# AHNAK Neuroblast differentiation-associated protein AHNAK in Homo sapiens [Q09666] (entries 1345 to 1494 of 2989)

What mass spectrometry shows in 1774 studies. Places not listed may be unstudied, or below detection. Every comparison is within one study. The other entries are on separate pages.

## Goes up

  human umbilical vein endothelial cells (HUVEC) cultured under flow or static conditions | laminar shear stress vs static | 1.6x (n=4)
  urine of adult people | CKD stage 5 vs CKD stage 1 | 17x (n=9)
  human WERI-RB1 retinoblastoma cells | etoposide-resistant WERI-ETOR vs parental WERI-RB1 | 3.4x (n=5)

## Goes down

  human 22Rv1 prostate cancer cells vs human RWPE-1 benign prostate epithelial cells | 22Rv1 prostate cancer cells vs benign RWPE-1 cells, both in MEM | 39x (n=3)
  human A375 melanoma cells | riboflavin-deficient vs 1 µM riboflavin medium, 144 h | 1.5x (n=5)
  adrenal gland tissue from children | adrenocortical tumour vs normal adrenal tissue | 3.5x (n=32)
  human ALL-SIL T-cell acute lymphoblastic leukemia cells | triciribine (6 h) vs DMSO (6 h) | 1.4x (n=4)
  primary B cells isolated from human peripheral blood and cultured | EBV infection (2 days) vs uninfected | 3.1x (n=3)
  primary B cells isolated from human peripheral blood and cultured | EBV infection (4 days) vs uninfected | 5.9x (n=3)
  primary B cells isolated from human peripheral blood and cultured | EBV infection (7 days) vs uninfected | 6x (n=3)
  primary B cells isolated from human peripheral blood and cultured | EBV infection (14 days) vs uninfected | 4.8x (n=3)
  primary B cells isolated from human peripheral blood and cultured | EBV infection (28 days) vs uninfected | 4.2x (n=3)
  brain organoids derived from human induced pluripotent stem cells | prototypic OROV BeAn infection vs mock | 1.7x (n=3)
  brain organoids derived from human induced pluripotent stem cells | novel reassortant OROV infection vs mock | 2.6x (n=3)
  surgically resected breast tissue from patients with triple-negative breast cancer | triple-negative breast tumor vs matched adjacent non-tumor tissue | 1.6x (n=9)
  human BT-549 breast cancer cells vs human MCF-10A breast epithelial cells | BT-549 triple-negative breast cancer cells vs non-tumorigenic MCF-10A cells | 2.6x (n=9)
  human Caki-1 clear cell renal carcinoma cells | ERRα shRNA knockdown vs control shRNA | 1.5x (n=3)
  human Calu-3 lung adenocarcinoma cells | ancestral SARS-CoV-2 (7 days) vs UV-inactivated ancestral virus | 1.4x (n=3)
  human Calu-3 lung adenocarcinoma cells | ancestral SARS-CoV-2 (7 days) vs not infected | 1.4x (n=3)
  human Calu-3 lung adenocarcinoma cells | alpha variant SARS-CoV-2 (7 days) vs not infected | 1.6x (n=3)
  human carotid artery tissue | atheromatous plaque vs healthy artery | quantified only in Healthy (n=5)
  human CD8+ T cells isolated from peripheral blood | anti-CD3/CD28 activation with IL-2 (24 h) vs unstimulated | 2.2x (n=3)
  brain microvessels isolated from post-mortem human cortex | development group (neonates and infants) vs children and adults | 2.2x (n=10)
  primary chronic lymphocytic leukemia B cells from peripheral blood of patients, cultured ex vivo | 24 h after BCR stimulation vs before stimulation | 1.6x (n=6)
  primary chronic lymphocytic leukemia B cells from peripheral blood of patients, cultured ex vivo | 48 h after BCR stimulation vs before stimulation | 2.2x (n=6)
  primary chronic lymphocytic leukemia B cells from peripheral blood of patients, cultured ex vivo | 96 h after BCR stimulation vs before stimulation | 4.2x (n=6)
  formalin-fixed paraffin-embedded tissue from colorectal cancer patients | primary colorectal cancer tumour vs normal colon tissue | 1.5x (n=16)
  colorectal adenocarcinoma tissue of colorectal cancer patients vs colonic mucosa of colorectal cancer patients | colorectal adenocarcinoma vs matched benign colonic mucosa | 1.7x (n=15)
  cortical neurons differentiated from human induced pluripotent stem cells vs neural progenitor cells differentiated from human induced pluripotent stem cells | neurons vs neural progenitor cells | 2.6x (n=6)
  10-week cortical organoids differentiated from human induced pluripotent stem cells vs human induced pluripotent stem cells (UCLiOO017-A-1 line) | cortical organoids (IDMA medium) vs undifferentiated iPSCs | 35x (n=3)
  10-week cortical organoids differentiated from human induced pluripotent stem cells vs human induced pluripotent stem cells (UCLiOO017-A-1 line) | cortical organoids (BrainPhys medium) vs undifferentiated iPSCs | 14x (n=3)
  human CRL-1620 brain cancer cells | Plasmax vs EMEM culture medium | 1.8x (n=3)
  cultured human cells | FBL knockdown vs scrambled control, 96 h | 2.8x (n=3)
  human neural stem cells differentiated in culture for 14 days vs human neural stem cells in culture | 14 days of differentiation (PBS) vs undifferentiated | 2.2x (n=3)
  human neocortex-derived neuroepithelial stem cell cultures | 30 days of differentiation vs undifferentiated stem cells | 2x (n=3)
  human neocortex-derived neuroepithelial stem cell cultures | 60 days of differentiation vs undifferentiated stem cells | 3.2x (n=3)
  human neocortex-derived neuroepithelial stem cell cultures | 90 days of differentiation vs undifferentiated stem cells | 5.1x (n=3)
  human neocortex-derived neuroepithelial stem cell cultures | 120 days of differentiation vs undifferentiated stem cells | 3.9x (n=2)
  adipocytes differentiated in culture from stromal vascular fraction cells of human subcutaneous adipose tissue | rosiglitazone vs solvent control | 1.6x (n=7)
  pan-cytokeratin-positive keratinocytes laser-microdissected from FFPE skin biopsies of people | toxic epidermal necrolysis vs healthy skin | 1.9x (n=5)
  esophageal biopsies from people | active eosinophilic esophagitis vs controls without active disease | 1.6x (n=15)
  esophageal biopsies from humans | Barrett's esophagus vs normal esophagus | 3.1x (n=5)
  human gingival fibroblasts cultured in vitro | HSV-1 infection 72 h vs 0 h | 1.6x (n=3)
  patient-derived GNS166 glioma stem cells cultured as adherent neural stem cell cultures | 5 µM FRB44 vs untreated | 1.6x (n=4)
  patient-derived GNS166 glioma stem cells cultured as adherent neural stem cell cultures | 5 µM FRB56 vs untreated | 1.6x (n=4)
  human H460 lung cancer cells | TM9SF2 knockdown vs non-targeting shRNA control | 2.4x (n=3)
  human HAP1 cells | IFNα2a vs untreated, in USP18 knockout | 1.9x (n=3)
  human HDMB03 Group 3 medulloblastoma cells | SMARCA4 knockdown vs control | 1.6x (n=4)
  human HEK293T cells | MG132 vs DMSO in complete medium | 1.8x (n=4)
  human HEK293T cells | MG132 vs DMSO in cysteine-free medium | 1.8x (n=4)
  lysosomes purified from human HEK293T cells | LYSET knockout vs wild type | 1.9x (n=3)
  human Hep3B hepatoma cells with endogenous PNPLA3 (HiBiT-tagged) | PNPLA3-I148M vs wild-type PNPLA3 | 1.8x (n=8)
  human Hep3B hepatoma cells with endogenous PNPLA3 (HiBiT-tagged) | PNPLA3-I148M vs wild-type PNPLA3, both treated with oleic acid for 16 h | 1.6x (n=8)
  hepatic progenitor cells (day 9 of differentiation) derived from human embryonic stem cells | HNF4A DNA-binding domain deletion vs wild type, at day 9 | 1.7x (n=4)
  human HFF-1 foreskin fibroblasts | HCMV infection (48 h) vs mock, in wild-type cells | 1.6x (n=4)
  human HFF-1 foreskin fibroblasts | HCMV infection (72 h) vs mock, in wild-type cells | 1.9x (n=4)
  human HFF-1 foreskin fibroblasts | HCMV infection (48 h) vs mock, in ZAP knockout cells | 1.7x (n=4)
  human HFF-1 foreskin fibroblasts | HCMV infection (72 h) vs mock, in ZAP knockout cells | 2x (n=4)
  human HL-60 acute myeloid leukemia cells | venetoclax-azacitidine resistant subline vs parental | 2.1x (n=4)
  human Huh7 hepatoma cells | MERS-CoV infection (24 h) vs mock | 1.4x (n=3)
  secretome (conditioned medium) of human Huh-7 cells | 5 uM alpha-amanitin (24 h) vs DMSO control | 1.4x (n=2)
  H9 human embryonic stem cells differentiating into induced neurons by NGN2 induction | day 12 vs day 0 of neuronal differentiation | 1.5x (n=2)
  day-12 induced neurons derived from human H9 embryonic stem cells | ATG12 knockout vs wild type | 1.3x (n=3)
  human iPSC-derived cells carrying doxycycline-inducible NGN2, cultured feeder-free | day 7 of neuronal induction vs undifferentiated iPSCs | 4.6x (n=3)
  human iPSC-derived cells carrying doxycycline-inducible NGN2, cultured feeder-free | day 14 of neuronal induction vs undifferentiated iPSCs | 4.6x (n=3)
  human induced pluripotent stem cells 201B7 vs human dermal fibroblasts HDF1388 in culture | iPSC 201B7 vs parental dermal fibroblasts | 85x (n=3)
  laser-microdissected inner epidermis (excluding stratum corneum) of human skin biopsies | lesional psoriasis skin vs healthy control skin | 1.6x (n=8)
  small extracellular vesicles from the supernatant of human iPSC-derived astrocytes | TNFα and IL-1β stimulation (14 days) vs unstimulated | 1.8x (n=5)
  decellularized extracellular matrix deposited by iPSC-derived cardiac fibroblasts | pro-fibrotic conditions (no bFGF, higher seeding density) vs control (bFGF) | 2x (n=3)
  human KOLF2.1J iPSCs differentiated into neurons in culture | day 3 of neuronal differentiation vs undifferentiated iPSCs | 1.9x (n=5)
  human KOLF2.1J iPSCs differentiated into neurons in culture | day 7 of neuronal differentiation vs undifferentiated iPSCs | 7.2x (n=5)
  human KOLF2.1J iPSCs differentiated into neurons in culture | day 10 of neuronal differentiation vs undifferentiated iPSCs | 6.5x (n=5)
  human KOLF2.1J iPSCs differentiated into neurons in culture | day 14 of neuronal differentiation vs undifferentiated iPSCs | 7.3x (n=5); this study has 2 more such comparisons
  human NGN3-inducible iPSC-derived neurons (NGN3m line) differentiated in culture | day 1 vs day 0 of doxycycline-induced NGN3 differentiation | 5.8x (n=3)
  human NGN3-inducible iPSC-derived neurons (NGN3m line) differentiated in culture | day 5 vs day 3 of doxycycline-induced NGN3 differentiation | 3.6x (n=3)
  human K562 chronic myeloid leukemia cells and their imatinib-resistant derivative ImR | imatinib-resistant ImR vs parental K562, both drug-free | 1.9x (n=4)
  human K562 cells stably transduced with a lentiviral vector | LIN28A overexpression vs empty vector | 1.3x (n=3)
  immortalized human KM155C25 skeletal muscle satellite cells | differentiation day 3 (72 h) vs proliferating myoblasts (day -1) | 1.5x (n=3)
  immortalized human KM155C25 skeletal muscle satellite cells | differentiation day 4 (96 h) vs proliferating myoblasts (day -1) | 1.7x (n=3)
  liver tissue of patients with metastatic colorectal cancer vs colon tissue of patients with metastatic colorectal cancer | liver metastasis vs normal adjacent colon mucosa | 3.4x (n=4)
  human LNCaP prostate cancer cells vs human RWPE-1 benign prostate epithelial cells | LNCaP prostate cancer cells vs benign RWPE-1 cells, both in MEM | 34x (n=3)
  surgically resected lung tissue from lung adenocarcinoma patients | lung adenocarcinoma vs matched adjacent normal lung | 3.1x (n=22)
  lung tissue of non-small cell lung cancer patients | lung tumor vs normal tumor-adjacent tissue | 2.5x (n=25)
  early-stage non-small cell lung cancer tumours | large cell neuroendocrine carcinoma vs adenocarcinoma | 1.4x (n=10)
  human LX-2 hepatic stellate cell line lysates | TGF-β1 vs untreated | 1.6x (n=6)
  IL-2 expanded human MAIT cells isolated from blood and cultured | stimulation (anti-CD3/CD28, IL-12, IL-18, 18 h) vs IL-2 only | 1.9x (n=4)
  human MCF-7 breast cancer cells FACS-sorted from 3D spheroids | co-culture with neural progenitor cells vs spheroids alone | 1.4x (n=4)
  human MCF7 breast cancer cells | tamoxifen-resistant (TAMR) vs parental, both serum-starved and unstimulated | 4.1x (n=3)
  human MCF7 breast cancer cells | tamoxifen-resistant (TAMR) cells with 4-hydroxytamoxifen vs parental cells in normal medium | 4.9x (n=3)
  human MDA-MB-231 triple-negative breast cancer cells | cisplatin-resistant vs cisplatin-sensitive | 1.6x (n=3)
  human MDA-MB-468 breast cancer cells | CD44 siRNA knockdown vs control | 1.4x (n=3)
  WHO grade I meningioma tumour tissue from patients | formalin-fixed paraffin-embedded vs fresh frozen preservation | 1.9x (n=8)
  human MM1.S multiple myeloma cells | dexamethasone plus spironolactone 10 µM vs dexamethasone alone | 1.6x (n=4)
  mitochondria isolated from human MOLM-13 Cas9-expressing leukemia cells | COX4I1 sgRNA vs control sgRNA | 1.5x (n=3)
  surface proteins of human monocyte-derived macrophages differentiated in culture from CD14+ blood monocytes | interferon gamma (M1 polarisation) vs M-CSF-only control | 2x (n=2)
  primary human myotubes differentiated in culture from skeletal muscle myoblasts in serum-free medium | IGF1 supplementation vs none, day 8 of differentiation | 1.6x (n=4)
  primary human myotubes differentiated in culture from skeletal muscle myoblasts in serum-free medium | IGF1 supplementation vs none, day 10 of differentiation | 1.7x (n=4)
  human NB1 neuroblastoma cells | ALKAL2 (24 h) vs untreated | 1.4x (n=2)
  human NCI-H1944 lung adenocarcinoma cells | IFN-γ (48 h) vs no IFN-γ, both with negative control siRNA | 1.3x (n=3)
  human NCI-H1944 lung adenocarcinoma cells | IFN-γ (48 h) vs no IFN-γ, both with PTP4A1 siRNA | 1.3x (n=3)
  formalin-fixed paraffin-embedded pancreas tissue from people | pancreatoblastoma vs normal | 2.5x (n=9)
  human pancreatic ductal adenocarcinoma cells | JWJ-01-306 (5 days) vs DMSO | 1.6x (n=3)
  human pancreatic ductal adenocarcinoma cells | sotorasib plus JWJ-01-306 vs sotorasib alone (5 days) | 1.7x (n=3)
  conditioned medium of term human placental explants | SiO2 nanoparticles (25 µg/mL, 48 h) vs untreated | quantified only in untreated (n=4)
  conditioned medium of term human placental explants | TiO2 nanoparticles (25 µg/mL, 48 h) vs untreated | quantified only in untreated (n=4)
  bioprinted 3D vascularized placenta barrier tissue models made from primary human trophoblasts and stroma cells | late-stage vs early-stage model | 2.4x (n=3)
  neurons differentiated from human pluripotent stem cells | fragile X syndrome vs control | 1.5x (n=4)
  laser-microdissected cells from formalin-fixed prostate tissue of a patient with signet ring cell carcinoma | signet ring carcinoma cells vs non-cancerous epithelial cells | 1.7x (n=3)
  human ReNcell neural stem cells differentiated into neurons | day 18 vs day 0 of neuronal induction, 3D culture | 1.6x (n=2)
  stimulated whole saliva pooled from healthy adult volunteers | 0.22 um filtration vs non-processed | quantified only in Non-processed (n=3)
  in vitro differentiated human SGBS adipocytes | rosiglitazone vs DMSO (4 days) | 1.9x (n=4)
  in vitro differentiated human SGBS adipocytes | 10 µM TBBPA vs DMSO (4 days) | 2.1x (n=4)
  in vitro differentiated human SGBS adipocytes | 10 µM TBBPS vs DMSO (4 days) | 2.4x (n=4)
  in vitro differentiated human SGBS adipocytes | 10 µM TCBPS vs DMSO (4 days) | 1.8x (n=4); this study has 4 more such comparisons
  human SH-SY5Y neuroblastoma cells | differentiated vs undifferentiated, wild type | 2.5x (n=3)
  human SH-SY5Y neuroblastoma cells | retinoic acid in 3% FBS for 6 days vs undifferentiated | 2.9x (n=3)
  human SH-SY5Y neuroblastoma cells | 3% FBS vs 10% FBS, both with retinoic acid for 6 days | 3.9x (n=3)
  skin biopsies of human volunteers and psoriasis patients | psoriatic lesional skin vs healthy skin | 1.8x (n=5)
  skin biopsies of human volunteers and psoriasis patients | lesional vs normally looking skin of psoriasis patients | 1.6x (n=5)
  full-thickness skin biopsies from leg wounds of healthy older adults | 2 days after wounding vs 1 day after wounding | 1.5x (n=14)
  full-thickness skin biopsies from leg wounds of healthy older adults | 7 days after wounding vs 1 day after wounding | 1.7x (n=14)
  sonicate fluid from arthroplasty components removed at revision surgery from people | periprosthetic joint infection vs non-infectious arthroplasty failure | 13x (n=24)
  human SW620 colorectal adenocarcinoma cells vs human SW480 colorectal adenocarcinoma cells | SW620 vs SW480 cells | 1.3x (n=3)
  in vitro stimulated primary human T cells | chronic vs acute stimulation at day 8 | 2.2x (n=3)
  human THP-1 cells | Semliki Forest virus infection vs mock | 2x (n=4)
  human thymus tissue | type B3 thymoma vs type A thymoma | 2.7x (n=5)
  XRNAX interphase extracts from KSHV-infected human TREx-BCBL1-RTA cells | lytic reactivation vs latent, both UV-crosslinked | 10x (n=2)
  human U-2 OS osteosarcoma cells | CPSF6 knockdown vs non-silencing control, both at 37 °C | 1.6x (n=4)
  human U937 promonocytic cells | DON vs untreated | 1.3x (n=3)
  human UM-Chor1 chordoma cells expressing Cas9 | TBXT-inhibiting DARPin D4 vs control DARPin E3_5, both with non-targeting sgRNA | 1.6x (n=3)

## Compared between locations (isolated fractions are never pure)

  Homo sapiens | embryonal carcinoma cells vs foreskin fibroblasts | 26x lower (n=3)
  Homo sapiens A549 cells | late vs early endosomes, infected without amphotericin B | 3.8x lower (n=3)
  Homo sapiens Achilles tendon | interfascicular matrix vs fascicles, old Achilles tendon | 17x higher (n=4)
  Homo sapiens extracellular vesicles | adipocyte-fraction EVs vs stromal vascular fraction EVs | 3.4x lower (n=11)
  Homo sapiens | primary adipocytes vs stromal vascular fraction | 1.6x higher (n=7)
  guanidine-HCl extracts of thoracic aortic aneurysm tissue from patients | anion exchange late peak vs protein extract | 12x lower (n=4)
  guanidine-HCl extracts of thoracic aortic aneurysm tissue from patients | anion exchange early peak vs protein extract | 13x lower (n=3)
  guanidine-HCl extracts of thoracic aortic aneurysm tissue from patients | heparin cation exchange peak vs protein extract | 6.1x higher (n=4)
  Homo sapiens ascites | EV-rich SEC fraction vs bulk protein SEC fraction | 31x higher (n=12)
  extracellular vesicles isolated by density gradient from postmortem brain tissue of individuals with Alzheimer's disease | density fraction 7 (mitochondria-enriched EVs) vs fraction 4 (endo-lysosomal-enriched EVs) | 1.9x lower (n=8)
  archival FFPE triple-negative breast cancer tissue, laser-microdissected cellular neighborhoods | immune-enriched vs tumor-enriched cellular neighborhood | 2.2x higher (n=4)
  Homo sapiens cardiac progenitor cells extracellular vesicles | P1 subpopulation vs unfractionated bulk sEVs | 2.1x higher (n=4)
  Homo sapiens cardiac progenitor cells extracellular vesicles | P2 subpopulation vs unfractionated bulk sEVs | 3.9x lower (n=4)
  Homo sapiens cardiac progenitor cells extracellular vesicles | P3 subpopulation vs unfractionated bulk sEVs | 3.2x lower (n=4)
  small extracellular vesicles from human cardiac progenitor cell cultures, SEC-separated | P1 vs P2 subpopulation | 9.2x higher (n=4)
  FACS-sorted T cell populations from peripheral blood of healthy adult volunteers | MAIT cells vs non-MAIT CD3+ T cells | 1.9x higher (n=3)
  Homo sapiens | CD8+ T cells vs B cells | 2.5x higher (n=4)
  Homo sapiens | artery vs adjacent parenchyma, non-demented control | 3x higher (n=4)
  cortical brain tissue of healthy adult humans | isolated cerebral vessels vs bulk cortical tissue | 8.5x higher (n=4)
  Homo sapiens cerebrospinal fluid | extracellular vesicles vs input CSF | 5.5x higher (n=2, technical repeats)